Heart proteome of obese versus lean ZSF1 rats, a model of HFpEF

The obese ZSF1 rat carries two leptin receptor mutations and develops obesity, type 2 diabetes, hypertension and hyperlipidaemia, followed by heart failure with preserved ejection fraction (HFpEF), a form of heart failure in which the ventricle stiffens but still pumps normally. Lean ZSF1 rats share nearly the same genetic background without this metabolic syndrome. Hearts from both were collected at about 20 weeks of age, after feeding on standard Purina chow, once the obese animals showed HFpEF. Proteins were compared by label-free mass spectrometry.

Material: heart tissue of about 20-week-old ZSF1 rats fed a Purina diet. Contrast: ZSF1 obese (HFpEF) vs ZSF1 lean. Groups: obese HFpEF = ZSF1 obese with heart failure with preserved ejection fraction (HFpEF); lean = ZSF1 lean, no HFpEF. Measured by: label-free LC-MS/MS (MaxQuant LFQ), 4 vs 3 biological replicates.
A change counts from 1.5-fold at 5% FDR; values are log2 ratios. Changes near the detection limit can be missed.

Of 1830 proteins tested, 4 were higher and 4 lower in “obese HFpEF” than in “lean”.

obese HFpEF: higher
- Apoa1 (Apolipoprotein A-I) [P04639]	+1.8
- Acot7 (Cytosolic acyl coenzyme A thioester hydrolase) [Q64559]	+1.3
- Decr1 (2,4-dienoyl-CoA reductase [(3E)-enoyl-CoA-producing], mitochondrial) [Q64591]	+1.0
- Acot2/Acot1 (Acyl-coenzyme A thioesterase 2, mitochondrial) [O55171]	+0.7

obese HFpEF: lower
- Ruvbl1 (RuvB-like 1) [P60123]	-1.8
- Serpina3l (Serpin family A member 3N) [A0A0G2JYK0]	-1.6
- Ces1c (Carboxylesterase 1C) [P10959]	-1.4
- Bdh1 (D-beta-hydroxybutyrate dehydrogenase, mitochondrial) [P29147]	-1.0

Few proteins differ, and those higher in obese hearts are mostly involved in fatty acid handling (acyl-CoA thioesterases Acot7 and Acot2/Acot1, and 2,4-dienoyl-CoA reductase Decr1). The ketone body enzyme Bdh1 is lower. Apolipoprotein A-I, Serpina3 and carboxylesterase 1C are plasma proteins, so their changes may reflect altered blood composition in these hyperlipidaemic, diabetic animals rather than heart muscle itself.